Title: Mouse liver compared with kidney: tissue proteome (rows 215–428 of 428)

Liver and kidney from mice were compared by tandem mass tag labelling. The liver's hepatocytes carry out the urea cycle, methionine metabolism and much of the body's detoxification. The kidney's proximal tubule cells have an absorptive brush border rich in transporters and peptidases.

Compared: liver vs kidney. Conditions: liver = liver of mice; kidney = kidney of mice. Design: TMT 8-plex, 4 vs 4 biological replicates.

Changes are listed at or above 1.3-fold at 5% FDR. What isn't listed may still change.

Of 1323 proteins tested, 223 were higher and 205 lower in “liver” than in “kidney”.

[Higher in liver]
Rpl6: 1.7×, 4/4 agree; Rpl13: 1.6×, 4/4 agree; Inmt: 1.6×, 4/4 agree; Ass1: 1.6×, 4/4 agree; Apoe: 1.6×, 4/4 agree; Pgm1: 1.6×, 4/4 agree; Pbld1/Pbld2: 1.6×, 4/4 agree; Rpl30: 1.6×, 4/4 agree; H2-Q9/H2-Q8/H2-Q7/…: 1.6×, 2/2 agree; Eef1a1: 1.6×, 4/4 agree; Gsto1: 1.6×, 2/2 agree; Psmb3: 1.6×, 3/3 agree; Cyb5r3: 1.6×, 4/4 agree; Gcdh: 1.6×, 4/4 agree; Slc17a7: 1.6×, 3/3 agree; Rpl13a: 1.6×, 4/4 agree; Ugp2: 1.6×, 4/4 agree; Kmo: 1.6×, 3/3 agree; Rps6: 1.6×, 4/4 agree; Rpl23: 1.6×, 4/4 agree; Psmc4: 1.6×, 2/2 agree.
Dusp3: 1.6×, 4/4 agree; Sord: 1.5×, 4/4 agree; Gstz1: 1.5×, 4/4 agree; Acsm1: 1.5×, 4/4 agree; Aldh8a1: 1.5×, 4/4 agree; Rps19: 1.5×, 4/4 agree; Ap2a1: 1.5×, 4/4 agree; Rpl29: 1.5×, 4/4 agree; Pa2g4: 1.5×, 4/4 agree; Mtx2: 1.5×, 4/4 agree; Psme1: 1.5×, 4/4 agree; Rps26: 1.5×, 4/4 agree; Ap1b1: 1.5×, 3/3 agree; Rpl28: 1.5×, 4/4 agree; Rpl11: 1.5×, 4/4 agree; Psmb1: 1.5×, 4/4 agree; Rpl18a: 1.5×, 4/4 agree; Ncdn: 1.5×, 4/4 agree; Acly: 1.5×, 4/4 agree; Hspa4l: 1.5×, 4/4 agree; Aldh7a1: 1.5×, 4/4 agree.
Rps24: 1.5×, 4/4 agree; Mug1: 1.5×, 4/4 agree; Cyb5a: 1.5×, 4/4 agree; Rpl34: 1.5×, 3/3 agree; Rps3a: 1.5×, 4/4 agree; Tuba1a/Tuba3a: 1.5×, 4/4 agree; Flnb: 1.5×, 4/4 agree; Psma3: 1.5×, 4/4 agree; Eprs1: 1.4×, 4/4 agree; Cct4: 1.4×, 4/4 agree; Rpl7a: 1.4×, 4/4 agree; Ppp3ca: 1.4×, 4/4 agree; Lta4h: 1.4×, 4/4 agree; Pabpc1: 1.4×, 4/4 agree; Calr: 1.4×, 4/4 agree; Tkfc: 1.4×, 4/4 agree; Rpl10/Rpl10l: 1.4×, 4/4 agree; Rpl35: 1.4×, 4/4 agree; Qdpr: 1.4×, 4/4 agree; Ephx2: 1.4×, 4/4 agree; Cct6a: 1.4×, 4/4 agree.
Rpl7: 1.4×, 4/4 agree; Dctn1: 1.4×, 4/4 agree; Pah: 1.4×, 4/4 agree; Rps16: 1.4×, 4/4 agree; Psmc6: 1.4×, 3/3 agree; Rps8: 1.4×, 4/4 agree; Rnh1: 1.4×, 4/4 agree; Rps4x: 1.4×, 4/4 agree; Calb2: 1.4×, 4/4 agree; Anxa6: 1.4×, 4/4 agree; Rpl32: 1.4×, 4/4 agree; Nutf2: 1.4×, 4/4 agree; Rps9: 1.4×, 4/4 agree; Sart1: 1.4×, 3/3 agree; Rpl26: 1.4×, 4/4 agree; Rps11: 1.4×, 4/4 agree; Hdlbp: 1.4×, 3/3 agree; Rpl22: 1.4×, 4/4 agree; Pdia3: 1.4×, 4/4 agree; Rpl4: 1.4×, 4/4 agree; Map2k1/Map2k2: 1.3×, 4/4 agree.
Ube2l3: 1.3×, 4/4 agree; Bcap31: 1.3×, 4/4 agree; Eef1g: 1.3×, 4/4 agree; Psmc5: 1.3×, 4/4 agree; Rps25: 1.3×, 4/4 agree; Nap1l1: 1.3×, 4/4 agree; Rack1: 1.3×, 4/4 agree; Hmgcl: 1.3×, 4/4 agree; Rpl5: 1.3×, 4/4 agree; Rps13: 1.3×, 4/4 agree; Rpl37: 1.3×, 4/4 agree; Rab6a/Rab6b: 1.3×, 4/4 agree; Eci1: 1.3×, 4/4 agree; Rplp0: 1.3×, 4/4 agree; Sod1: 1.3×, 4/4 agree; Rpl38: 1.3×, 4/4 agree; Rpl36: 1.3×, 4/4 agree; Aldoc: 1.3×, 4/4 agree; Gc: 1.3×, 4/4 agree; Got2: 1.3×, 4/4 agree; Gpx1: 1.3×, 4/4 agree.
Hadha: 1.3×, 4/4 agree; Cbr1: 1.3×, 4/4 agree; Dhrs1: 1.3×, 4/4 agree; Arpc2: 1.3×, 4/4 agree; Rps2: 1.3×, 4/4 agree; Rps28: 1.3×, 4/4 agree; Rpl27: 1.3×, 4/4 agree; Gstm2/Gstm7: 1.3×, 4/4 agree; Rpl17: 1.3×, 4/4 agree; Rplp2: 1.3×, 4/4 agree; Cplx2: 1.3×, 4/4 agree.

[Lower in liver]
Msn: 1.5×, 4/4 agree; Synpo2: 1.5×, 4/4 agree; H1-0: 1.5×, 4/4 agree; Itpr1: 1.5×, 4/4 agree; Zyx: 1.5×, 4/4 agree; Dhx9: 1.5×, 4/4 agree; Ndufa12: 1.5×, 4/4 agree; Acat1: 1.5×, 4/4 agree; Fhl1: 1.5×, 4/4 agree.
Cdc42: 1.5×, 4/4 agree; Clybl: 1.5×, 4/4 agree; Cox5b: 1.5×, 4/4 agree; Flnc: 1.5×, 4/4 agree; Map1a: 1.5×, 4/4 agree; Cox6b1: 1.5×, 4/4 agree; Pakap: 1.5×, 4/4 agree; Cycs: 1.5×, 4/4 agree; Dpysl3: 1.5×, 4/4 agree.
Nherf2: 1.5×, 4/4 agree; Dlat: 1.5×, 4/4 agree; Arhgdia: 1.5×, 4/4 agree; Atp5mj: 1.5×, 4/4 agree; Immt: 1.5×, 4/4 agree; Uqcrh: 1.4×, 4/4 agree; Serpinb1a/Serpinb1c/Serpinb1b: 1.4×, 4/4 agree; Slc25a4: 1.4×, 4/4 agree; Atp6v1a: 1.4×, 4/4 agree.
Dld: 1.4×, 4/4 agree; Ptgr3: 1.4×, 4/4 agree; Apeh: 1.4×, 4/4 agree; Cox6c: 1.4×, 4/4 agree; Nptn: 1.4×, 3/3 agree; Slc27a2: 1.4×, 4/4 agree; Gmppa: 1.4×, 4/4 agree; Slc25a11: 1.4×, 4/4 agree; Sfxn3: 1.4×, 4/4 agree.
Sgta: 1.4×, 4/4 agree; Atp6v1h: 1.4×, 4/4 agree; Atp5f1c: 1.4×, 4/4 agree; Vdac2: 1.4×, 4/4 agree; Pdhb: 1.4×, 4/4 agree; Rcc2: 1.4×, 4/4 agree; Aldh6a1: 1.4×, 4/4 agree; Amacr: 1.4×, 4/4 agree; Uqcrc2: 1.4×, 4/4 agree.
Cndp2: 1.4×, 4/4 agree; Atp1a3: 1.4×, 4/4 agree; Lyz2: 1.4×, 4/4 agree; Bcap29: 1.4×, 3/3 agree; Coch: 1.4×, 4/4 agree; Pfn2: 1.4×, 4/4 agree; Bphl: 1.4×, 4/4 agree; Acadl: 1.4×, 4/4 agree; Fhl2: 1.4×, 4/4 agree.
Srsf3: 1.4×, 4/4 agree; Rras2: 1.4×, 3/3 agree; Clic1: 1.4×, 4/4 agree; Mlec: 1.4×, 3/3 agree; Ywhaq: 1.4×, 4/4 agree; Hpca/Hpcal1/Ncald: 1.4×, 4/4 agree; Ndufa10: 1.4×, 4/4 agree; Sdha: 1.4×, 4/4 agree; Ap2a2: 1.4×, 4/4 agree.
Ndufa5: 1.4×, 4/4 agree; Ogdh: 1.4×, 4/4 agree; Cryzl2: 1.4×, 4/4 agree; Pafah1b1: 1.4×, 4/4 agree; Tmpo: 1.4×, 4/4 agree; Dlst: 1.4×, 4/4 agree; Stx1a: 1.4×, 4/4 agree; Q91V76 (Ester hydrolase C11orf54 homolog): 1.4×, 4/4 agree; Numa1: 1.4×, 4/4 agree.
Ivd: 1.4×, 4/4 agree; Col6a1: 1.4×, 4/4 agree; Sh3bgrl: 1.3×, 4/4 agree; Rab18: 1.3×, 4/4 agree; Gnai1: 1.3×, 4/4 agree; Hagh: 1.3×, 4/4 agree; Rcsd1: 1.3×, 4/4 agree; Hspb1: 1.3×, 4/4 agree; Pdhx: 1.3×, 4/4 agree.
Acad11: 1.3×, 4/4 agree; Actg1: 1.3×, 4/4 agree; Synj1: 1.3×, 4/4 agree; Ndufs4: 1.3×, 4/4 agree; Rab1a: 1.3×, 4/4 agree; Sfxn1: 1.3×, 4/4 agree; Atp5me: 1.3×, 4/4 agree; Apool: 1.3×, 3/3 agree; Uqcrc1: 1.3×, 4/4 agree.
Prdx3: 1.3×, 4/4 agree; Tufm: 1.3×, 4/4 agree; Mdh2: 1.3×, 4/4 agree; Myl6: 1.3×, 4/4 agree; Ppp2r1a: 1.3×, 4/4 agree; Aldh4a1: 1.3×, 4/4 agree; Fkbp1a: 1.3×, 4/4 agree; H1-2: 1.3×, 4/4 agree.